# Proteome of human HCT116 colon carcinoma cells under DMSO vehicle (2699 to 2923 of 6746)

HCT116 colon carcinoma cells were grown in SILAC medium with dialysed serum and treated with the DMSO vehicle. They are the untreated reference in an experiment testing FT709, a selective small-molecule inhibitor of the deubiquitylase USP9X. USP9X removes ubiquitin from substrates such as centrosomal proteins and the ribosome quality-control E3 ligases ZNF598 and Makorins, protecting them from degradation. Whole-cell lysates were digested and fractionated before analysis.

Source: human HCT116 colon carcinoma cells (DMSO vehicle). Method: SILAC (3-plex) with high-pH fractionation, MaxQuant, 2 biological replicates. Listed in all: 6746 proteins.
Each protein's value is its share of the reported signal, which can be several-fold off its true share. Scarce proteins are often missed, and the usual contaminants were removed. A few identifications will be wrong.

| symbol | accession | description | share (ppm) | detected in |
| --- | --- | --- | --- | --- |
| PDS5B | Q9NTI5 | Sister chromatid cohesion protein PDS5 homolog B | 31 | 2/2 |
| CWC27 | Q6UX04 | Spliceosome-associated protein CWC27 homolog | 31 | 2/2 |
| PDIA5 | Q14554 | Protein disulfide-isomerase A5 | 31 | 2/2 |
| ARL6IP5 | O75915 | PRA1 family protein 3 | 31 | 2/2 |
| VMP1 | Q96GC9 | Vacuole membrane protein 1 | 31 | 2/2 |
| TRIOBP | Q9H2D6 | TRIO and F-actin-binding protein | 31 | 2/2 |
| GMPPB | Q9Y5P6 | Mannose-1-phosphate guanylyltransferase catalytic subunit beta | 31 | 2/2 |
| NDUFAF3 | Q9BU61 | NADH dehydrogenase [ubiquinone] 1 alpha subcomplex assembly factor 3 | 31 | 2/2 |
| THOC6 | Q86W42 | THO complex subunit 6 | 31 | 2/2 |
| ARIH1 | Q9Y4X5 | E3 ubiquitin-protein ligase ARIH1 | 31 | 2/2 |
| PPFIA1 | Q13136 | Liprin-alpha-1 | 30 | 2/2 |
| ARGLU1 | Q9NWB6 | Arginine and glutamate-rich protein 1 | 30 | 2/2 |
| ORC2 | Q13416 | Origin recognition complex subunit 2 | 30 | 2/2 |
| XPO4 | F2Z2X4 | Exportin-4 | 30 | 2/2 |
| VWA8 | A3KMH1 | von Willebrand factor A domain-containing protein 8 | 30 | 2/2 |
| MFF | Q9GZY8 | Mitochondrial fission factor | 30 | 2/2 |
| MRPL14 | Q6P1L8 | Large ribosomal subunit protein uL14m | 30 | 2/2 |
| NDUFA7 | O95182 | NADH dehydrogenase [ubiquinone] 1 alpha subcomplex subunit 7 | 30 | 2/2 |
| SELENOI | Q9C0D9 | Ethanolaminephosphotransferase 1 | 30 | 2/2 |
| ATP5MF-PTCD1 | G3V325 | Pentatricopeptide repeat-containing protein 1, mitochondrial | 30 | 1/2 |
| DDX41 | Q9UJV9 | Probable ATP-dependent RNA helicase DDX41 | 30 | 1/2 |
| CNOT3 | O75175 | CCR4-NOT transcription complex subunit 3 | 30 | 2/2 |
| ATP6V1H | G3V126 | ATPase, H+ transporting, lysosomal 50/57kDa, V1 subunit H, isoform CRA | 30 | 2/2 |
| MAN1A1 | P33908 | Mannosyl-oligosaccharide 1,2-alpha-mannosidase IA | 30 | 2/2 |
| SYPL1 | Q16563 | Synaptophysin-like protein 1 | 30 | 2/2 |
| SPOUT1 | Q5T280 | 28S rRNA (uridine-N(3))-methyltransferase | 30 | 2/2 |
| FLAD1 | Q8NFF5 | FAD synthase | 30 | 2/2 |
| CTPS2 | Q9NRF8 | CTP synthase 2 | 30 | 2/2 |
| GHITM | Q9H3K2 | Growth hormone-inducible transmembrane protein | 30 | 2/2 |
| ATP1B1 | P05026 | Sodium/potassium-transporting ATPase subunit beta-1 | 30 | 2/2 |
| PPWD1 | Q96BP3 | Peptidylprolyl isomerase domain and WD repeat-containing protein 1 | 30 | 2/2 |
| THOC1 | Q96FV9 | THO complex subunit 1 | 30 | 2/2 |
| REPS1 | Q96D71 | RalBP1-associated Eps domain-containing protein 1 | 30 | 2/2 |
| ARMT1 | Q9H993 | Damage-control phosphatase ARMT1 | 30 | 2/2 |
| GLMN | Q92990 | Glomulin | 30 | 2/2 |
| CUL5 | Q93034 | Cullin-5 | 30 | 2/2 |
| VAV2 | P52735 | Guanine nucleotide exchange factor VAV2 | 30 | 2/2 |
| MRPS28 | Q9Y2Q9 | Small ribosomal subunit protein bS1m | 30 | 2/2 |
| TSPYL1 | Q9H0U9 | Testis-specific Y-encoded-like protein 1 | 30 | 2/2 |
| ORC5 | O43913 | Origin recognition complex subunit 5 | 30 | 2/2 |
| PHIP | Q8WWQ0 | PH-interacting protein | 30 | 2/2 |
| PPL | K7EKI8 | Periplakin | 30 | 2/2 |
| HLA-B | P01889 | HLA class I histocompatibility antigen, B alpha chain | 30 | 2/2 |
| CHMP2A | O43633 | Charged multivesicular body protein 2a | 30 | 2/2 |
| ZNG1A | Q9BRT8 | Zinc-regulated GTPase metalloprotein activator 1A | 30 | 2/2 |
| MAPT | P10636 | Microtubule-associated protein tau | 30 | 2/2 |
| TIMM23 | O14925 | Mitochondrial import inner membrane translocase subunit Tim23 | 29 | 2/2 |
| AARSD1 | Q9BTE6 | Alanyl-tRNA editing protein Aarsd1 | 29 | 1/2 |
| EED | O75530 | Polycomb protein EED | 29 | 2/2 |
| CXADR | P78310 | Coxsackievirus and adenovirus receptor | 29 | 2/2 |
| PACSIN3 | Q9UKS6 | Protein kinase C and casein kinase substrate in neurons protein 3 | 29 | 2/2 |
| ZNF593 | O00488 | Zinc finger protein 593 | 29 | 2/2 |
| PPP2R5E | Q16537 | Serine/threonine-protein phosphatase 2A 56 kDa regulatory subunit epsilon isoform | 29 | 2/2 |
| RAMAC | Q9BTL3 | RNA guanine-N7 methyltransferase activating subunit | 29 | 2/2 |
| KIFC1 | Q9BW19 | Kinesin-like protein KIFC1 | 29 | 2/2 |
| MTCH1 | Q9NZJ7 | Mitochondrial carrier homolog 1 | 29 | 1/2 |
| PNPLA6 | Q8IY17 | Patatin-like phospholipase domain-containing protein 6 | 29 | 2/2 |
| EPB41 | P11171 | Protein 4.1 | 29 | 2/2 |
| CSNK1G3 | Q9Y6M4 | Casein kinase I isoform gamma-3 | 29 | 1/2 |
| ZC3H18 | Q86VM9 | Zinc finger CCCH domain-containing protein 18 | 29 | 2/2 |
| PLCG2 | P16885 | 1-phosphatidylinositol 4,5-bisphosphate phosphodiesterase gamma-2 | 29 | 2/2 |
| KGD4 | P82909 | Alpha-ketoglutarate dehydrogenase component 4 | 29 | 2/2 |
| EIF2B4 | Q9UI10 | Translation initiation factor eIF2B subunit delta | 29 | 2/2 |
| LZIC | Q8WZA0 | Protein LZIC | 29 | 2/2 |
| LANCL2 | Q9NS86 | LanC-like protein 2 | 29 | 2/2 |
| DVL2 | O14641 | Segment polarity protein dishevelled homolog DVL-2 | 29 | 2/2 |
| TRMT1L | Q7Z2T5 | tRNA (guanine(27)-N(2))-dimethyltransferase | 29 | 2/2 |
| CIP2A | Q8TCG1 | Protein CIP2A | 29 | 2/2 |
| GSK3A | P49840 | Glycogen synthase kinase-3 alpha | 29 | 2/2 |
| EP400 | Q96L91 | E1A-binding protein p400 | 29 | 2/2 |
| PPP3R1 | F6U1T9 | Calcineurin subunit B type 1 | 29 | 1/2 |
| NUDCD2 | Q8WVJ2 | NudC domain-containing protein 2 | 29 | 2/2 |
| WAC | Q9BTA9 | WW domain-containing adapter protein with coiled-coil | 29 | 2/2 |
| GID8 | Q9NWU2 | Glucose-induced degradation protein 8 homolog | 29 | 2/2 |
| HRAS | P01112 | GTPase HRas | 29 | 2/2 |
| MRPL20 | Q9BYC9 | Large ribosomal subunit protein bL20m | 29 | 2/2 |
| ATAD3B | Q5T9A4 | ATPase family AAA domain-containing protein 3B | 29 | 2/2 |
| RING1 | Q06587 | E3 ubiquitin-protein ligase RING1 | 29 | 2/2 |
| TUBGCP3 | Q96CW5 | Gamma-tubulin complex component 3 | 29 | 2/2 |
| NIT1 | Q86X76 | Deaminated glutathione amidase | 29 | 2/2 |
| ADAM10 | O14672 | Disintegrin and metalloproteinase domain-containing protein 10 | 29 | 2/2 |
| MRPS18A | Q9NVS2 | Large ribosomal subunit protein mL66 | 29 | 2/2 |
| MCAT | Q8IVS2 | Malonyl-CoA-acyl carrier protein transacylase, mitochondrial | 29 | 2/2 |
| ADISSP | Q9GZN8 | Adipose-secreted signaling protein | 29 | 2/2 |
| CTSB | P07858 | Cathepsin B | 29 | 2/2 |
| FOCAD | Q5VW36 | Focadhesin | 29 | 2/2 |
| ATOX1 | E5RGN3 | Copper transport protein ATOX1 | 29 | 2/2 |
| ECSIT | Q9BQ95 | Evolutionarily conserved signaling intermediate in Toll pathway, mitochondrial | 29 | 2/2 |
| OS9 | Q13438 | Protein OS-9 | 29 | 2/2 |
| ZNF148 | Q9UQR1 | Zinc finger protein 148 | 29 | 2/2 |
| PIK3R2 | O00459 | Phosphatidylinositol 3-kinase regulatory subunit beta | 28 | 2/2 |
| RABGGTB | P53611 | Geranylgeranyl transferase type-2 subunit beta | 28 | 2/2 |
| PSMG2 | Q969U7 | Proteasome assembly chaperone 2 | 28 | 1/2 |
| DDAH1 | O94760 | N(G),N(G)-dimethylarginine dimethylaminohydrolase 1 | 28 | 2/2 |
| STX12 | Q86Y82 | Syntaxin-12 | 28 | 2/2 |
| FANCD2 | Q9BXW9 | Fanconi anemia group D2 protein | 28 | 2/2 |
| CFAP20 | Q9Y6A4 | Cilia- and flagella-associated protein 20 | 28 | 2/2 |
| AFG2B | Q9BVQ7 | ATPase family gene 2 protein homolog B | 28 | 2/2 |
| SLC25A13 | Q9UJS0 | Electrogenic aspartate/glutamate antiporter SLC25A13, mitochondrial | 28 | 2/2 |
| XRCC1 | F5H8D7 | DNA repair protein XRCC1 | 28 | 2/2 |
| NCBP3 | Q53F19 | Nuclear cap-binding protein subunit 3 | 28 | 2/2 |
| ASL | P04424 | Argininosuccinate lyase | 28 | 2/2 |
| COG4 | Q9H9E3 | Conserved oligomeric Golgi complex subunit 4 | 28 | 2/2 |
| EIF1AD | E9PLI6 | Probable RNA-binding protein EIF1AD | 28 | 2/2 |
| ORC3 | Q9UBD5 | Origin recognition complex subunit 3 | 28 | 2/2 |
| COG1 | Q8WTW3 | Conserved oligomeric Golgi complex subunit 1 | 28 | 2/2 |
| L2HGDH | Q9H9P8 | L-2-hydroxyglutarate dehydrogenase, mitochondrial | 28 | 2/2 |
| PANK4 | Q9NVE7 | 4'-phosphopantetheine phosphatase | 28 | 2/2 |
| PPIP5K2 | O43314 | Inositol hexakisphosphate and diphosphoinositol-pentakisphosphate kinase 2 | 28 | 2/2 |
| GTF2H1 | P32780 | General transcription factor IIH subunit 1 | 28 | 2/2 |
| ARPC1A | E9PF58 | Actin-related protein 2/3 complex subunit 1A | 28 | 2/2 |
| FECH | P22830 | Ferrochelatase, mitochondrial | 28 | 2/2 |
| DHODH | Q02127 | Dihydroorotate dehydrogenase (quinone), mitochondrial | 28 | 2/2 |
| PPP6R1 | Q9UPN7 | Serine/threonine-protein phosphatase 6 regulatory subunit 1 | 28 | 2/2 |
| MEPCE | Q7L2J0 | 7SK snRNA methylphosphate capping enzyme | 28 | 2/2 |
| ARL8A | Q96BM9 | ADP-ribosylation factor-like protein 8A | 28 | 2/2 |
| PDCD2 | Q16342 | Programmed cell death protein 2 | 28 | 2/2 |
| GOSR2 | O14653 | Golgi SNAP receptor complex member 2 | 28 | 2/2 |
| TNPO2 | O14787 | Transportin-2 | 28 | 2/2 |
| OCIAD2 | Q56VL3 | OCIA domain-containing protein 2 | 28 | 2/2 |
| POLR1F | Q3B726 | DNA-directed RNA polymerase I subunit RPA43 | 28 | 2/2 |
| SYNGR2 | K7ELD9 | Synaptogyrin-2 | 28 | 2/2 |
| UACA | Q9BZF9 | Uveal autoantigen with coiled-coil domains and ankyrin repeats | 28 | 2/2 |
| SULT1A1 | P50225 | Sulfotransferase 1A1 | 28 | 2/2 |
| NDUFV3 | P56181 | NADH dehydrogenase [ubiquinone] flavoprotein 3, mitochondrial | 28 | 2/2 |
| ACOT13 | Q9NPJ3 | Acyl-coenzyme A thioesterase 13 | 28 | 2/2 |
| SEPTIN10 | E7EW69 | Septin-10 | 28 | 1/2 |
| MYO5C | Q9NQX4 | Unconventional myosin-Vc | 28 | 2/2 |
| RBM26 | Q5T8P6 | RNA-binding protein 26 | 27 | 2/2 |
| CCNK | O75909 | Cyclin-K | 27 | 2/2 |
| CFDP1 | Q9UEE9 | Craniofacial development protein 1 | 27 | 2/2 |
| NCEH1 | Q6PIU2 | Neutral cholesterol ester hydrolase 1 | 27 | 2/2 |
| MRPL27 | D6RAN8 | 39S ribosomal protein L27, mitochondrial | 27 | 2/2 |
| RUFY1 | Q96T51 | RUN and FYVE domain-containing protein 1 | 27 | 2/2 |
| ZNF8 | P17098 | Zinc finger protein 8 | 27 | 1/2 |
| PEDS1-UBE2V1 | I3L0A0 | HCG2044781 | 27 | 1/2 |
| MED12 | Q93074 | Mediator of RNA polymerase II transcription subunit 12 | 27 | 2/2 |
| MRPL23 | Q16540 | Large ribosomal subunit protein uL23m | 27 | 2/2 |
| DRAP1 | Q14919 | Dr1-associated corepressor | 27 | 2/2 |
| ARHGAP17 | Q68EM7 | Rho GTPase-activating protein 17 | 27 | 2/2 |
| NDUFB8 | O95169 | NADH dehydrogenase [ubiquinone] 1 beta subcomplex subunit 8, mitochondrial | 27 | 2/2 |
| COMMD2 | Q86X83 | COMM domain-containing protein 2 | 27 | 2/2 |
| PREB | Q9HCU5 | Guanine nucleotide-exchange factor SEC12 | 27 | 2/2 |
| SEPT10 | E7EW69 |  | 27 | 1/2 |
| SORBS3 | O60504 | Vinexin | 27 | 2/2 |
| RRAS2 | P62070 | Ras-related protein R-Ras2 | 27 | 2/2 |
| IRF2BPL | Q9H1B7 | Probable E3 ubiquitin-protein ligase IRF2BPL | 27 | 2/2 |
| ANAPC5 | Q9UJX4 | Anaphase-promoting complex subunit 5 | 27 | 2/2 |
| PKP2 | Q99959 | Plakophilin-2 | 27 | 2/2 |
| POLR2G | P62487 | DNA-directed RNA polymerase II subunit RPB7 | 27 | 2/2 |
| MID1IP1 | Q9NPA3 | Mid1-interacting protein 1 | 27 | 2/2 |
| KCMF1 | Q9P0J7 | E3 ubiquitin-protein ligase KCMF1 | 27 | 2/2 |
| GOPC | Q9HD26 | Golgi-associated PDZ and coiled-coil motif-containing protein | 27 | 2/2 |
| MRPL48 | F5H702 | 39S ribosomal protein L48, mitochondrial | 27 | 2/2 |
| FAM136A | Q96C01 | Protein FAM136A | 27 | 2/2 |
| TTC5 | Q8N0Z6 | Tetratricopeptide repeat protein 5 | 27 | 2/2 |
| DTD1 | Q8TEA8 | D-aminoacyl-tRNA deacylase 1 | 27 | 2/2 |
| PALD1 | Q9ULE6 | Paladin | 27 | 2/2 |
| ANAPC4 | Q9UJX5 | Anaphase-promoting complex subunit 4 | 27 | 2/2 |
| CARMIL1 | Q5VZK9 | F-actin-uncapping protein LRRC16A | 27 | 2/2 |
| AK6 | Q9Y3D8 | Adenylate kinase isoenzyme 6 | 27 | 2/2 |
| NIPSNAP2 | O75323 | Protein NipSnap homolog 2 | 27 | 2/2 |
| NFXL1 | Q6ZNB6 | NF-X1-type zinc finger protein NFXL1 | 27 | 2/2 |
| HZGJ | Q86YQ0 | Dynein axonemal assembly factor 10 | 27 | 1/2 |
| SPINT1 | O43278 | Kunitz-type protease inhibitor 1 | 27 | 2/2 |
| HSF1 | Q00613 | Heat shock factor protein 1 | 27 | 2/2 |
| EXOSC1 | Q9Y3B2 | Exosome complex component CSL4 | 27 | 2/2 |
| HMMR | O75330 | Hyaluronan mediated motility receptor | 27 | 2/2 |
| ATP2B1 | P20020 | Plasma membrane calcium-transporting ATPase 1 | 27 | 2/2 |
| UBR2 | Q8IWV8 | E3 ubiquitin-protein ligase UBR2 | 27 | 2/2 |
| THADA | Q6YHU6 | tRNA (32-2'-O)-methyltransferase regulator THADA | 27 | 2/2 |
| SLC27A2 | O14975 | Long-chain fatty acid transport protein 2 | 27 | 2/2 |
| ISY1 | Q9ULR0 | Pre-mRNA-splicing factor ISY1 homolog | 27 | 2/2 |
| GPRC5A | Q8NFJ5 | Retinoic acid-induced protein 3 | 27 | 2/2 |
| BIN1 | O00499 | Myc box-dependent-interacting protein 1 | 27 | 2/2 |
| ICT1 | J3KS15 | Peptidyl-tRNA hydrolase ICT1, mitochondrial | 27 | 2/2 |
| KEAP1 | Q14145 | Kelch-like ECH-associated protein 1 | 27 | 2/2 |
| PRKACA | P17612 | cAMP-dependent protein kinase catalytic subunit alpha | 27 | 2/2 |
| ALDH2 | P05091 | Aldehyde dehydrogenase, mitochondrial | 27 | 2/2 |
| SPAG7 | I3L0X5 | Sperm-associated antigen 7 | 27 | 2/2 |
| RPP40 | O75818 | Ribonuclease P protein subunit p40 | 27 | 2/2 |
| MORC2 | Q9Y6X9 | ATPase MORC2 | 27 | 2/2 |
| URI1 | O94763 | Unconventional prefoldin RPB5 interactor 1 | 27 | 2/2 |
| UBE2A | A0A0D9SG71 | Ubiquitin-conjugating enzyme E2 A | 26 | 2/2 |
| MNAT1 | P51948 | CDK-activating kinase assembly factor MAT1 | 26 | 2/2 |
| CDK6 | Q00534 | Cyclin-dependent kinase 6 | 26 | 2/2 |
| SPIN1 | Q9Y657 | Spindlin-1 | 26 | 2/2 |
| TRMT5 | Q32P41 | tRNA (guanine(37)-N(1))-methyltransferase | 26 | 2/2 |
| RBM7 | J3KPD3 | RNA binding motif protein 7, isoform CRA | 26 | 2/2 |
| NDUFB6 | O95139 | NADH dehydrogenase [ubiquinone] 1 beta subcomplex subunit 6 | 26 | 2/2 |
| ATG4B | Q9Y4P1 | Cysteine protease ATG4B | 26 | 2/2 |
| CTDP1 | Q9Y5B0 | RNA polymerase II subunit A C-terminal domain phosphatase | 26 | 2/2 |
| MED24 | O75448 | Mediator of RNA polymerase II transcription subunit 24 | 26 | 2/2 |
| POLR2L | P62875 | DNA-directed RNA polymerases I, II, and III subunit RPABC5 | 26 | 2/2 |
| RIPK1 | Q13546 | Receptor-interacting serine/threonine-protein kinase 1 | 26 | 2/2 |
| AKT1S1 | Q96B36 | Proline-rich AKT1 substrate 1 | 26 | 2/2 |
| GRHL2 | Q6ISB3 | Grainyhead-like protein 2 homolog | 26 | 2/2 |
| RAD23A | P54725 | UV excision repair protein RAD23 homolog A | 26 | 2/2 |
| FAM91A1 | Q658Y4 | Protein FAM91A1 | 26 | 2/2 |
| CHEK1 | O14757 | Serine/threonine-protein kinase Chk1 | 26 | 2/2 |
| CZIB | Q9NWV4 | CXXC motif containing zinc binding protein | 26 | 2/2 |
| PITHD1 | Q9GZP4 | PITH domain-containing protein 1 | 26 | 2/2 |
| STRN4 | Q9NRL3 | Striatin-4 | 26 | 2/2 |
| LUC7L | Q9NQ29 | Putative RNA-binding protein Luc7-like 1 | 26 | 2/2 |
| MGST1 | P10620 | Microsomal glutathione S-transferase 1 | 26 | 2/2 |
| RAD50 | Q92878 | DNA repair protein RAD50 | 26 | 2/2 |
| PHLDB2 | Q86SQ0 | Pleckstrin homology-like domain family B member 2 | 26 | 2/2 |
| ZRANB2 | O95218 | Zinc finger Ran-binding domain-containing protein 2 | 26 | 2/2 |
| NIN | H0YDJ4 | Ninein | 26 | 1/2 |
| MAIP1 | Q8WWC4 | m-AAA protease-interacting protein 1, mitochondrial | 26 | 2/2 |
| TATDN1 | G5EA19 | Putative deoxyribonuclease TATDN1 | 26 | 2/2 |
| DDX55 | Q8NHQ9 | ATP-dependent RNA helicase DDX55 | 26 | 2/2 |
| MPI | H3BPB8 | Mannose-6-phosphate isomerase | 26 | 2/2 |
| INTS9 | Q9NV88 | Integrator complex subunit 9 | 26 | 2/2 |
| PHC2 | Q8IXK0 | Polyhomeotic-like protein 2 | 26 | 2/2 |
| ENO2 | P09104 | Gamma-enolase | 26 | 2/2 |
| PIGS | Q96S52 | GPI-anchor transamidase component PIGS | 26 | 2/2 |
| FKBP15 | Q5T1M5 | FK506-binding protein 15 | 26 | 2/2 |
| ATP6V1D | Q9Y5K8 | V-type proton ATPase subunit D | 26 | 2/2 |
| MPHOSPH6 | H3BNT4 | M-phase phosphoprotein 6 | 26 | 2/2 |
| AKAP9 | Q99996 | A-kinase anchor protein 9 | 26 | 2/2 |
| TIMELESS | Q9UNS1 | Protein timeless homolog | 26 | 2/2 |
| IL18 | Q14116 | Interleukin-18 | 26 | 2/2 |
| POLR1D | Q9Y2S0 | DNA-directed RNA polymerases I and III subunit RPAC2 | 25 | 2/2 |
| UBXN4 | Q92575 | UBX domain-containing protein 4 | 25 | 2/2 |